**Escherichia coli mobA – Molybdenum cofactor guanylyltransferase [P32173]**

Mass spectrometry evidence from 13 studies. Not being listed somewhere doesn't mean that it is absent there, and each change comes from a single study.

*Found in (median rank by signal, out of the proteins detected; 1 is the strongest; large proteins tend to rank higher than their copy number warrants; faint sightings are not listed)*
cultured cells; no. 1300 of 2200 (9 studies, middle half 1100 to 1400)
biofilm; no. 1600 of 2500 (1 study)
biofilm (Proteus mirabilis with Escherichia coli); no. 3500 of 5300 (1 study)
biofilm (Proteus mirabilis with Escherichia coli with Enterococcus faecalis); no. 3700 of 5700 (1 study)

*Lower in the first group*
corramycin (0.125x MIC) vs DMSO, in Escherichia coli ATCC 25922 cells grown in LB to early stationary phase: 1.9× (n=4)
glucose plus casamino acids vs glucose only, wild type, in Escherichia coli BW25113 cells grown in M9 minimal medium: quantified only in WT glucose (n=3)
glucose plus casamino acids vs glucose only, argR deletion, in Escherichia coli BW25113 cells grown in M9 minimal medium: quantified only in argR glucose (n=3)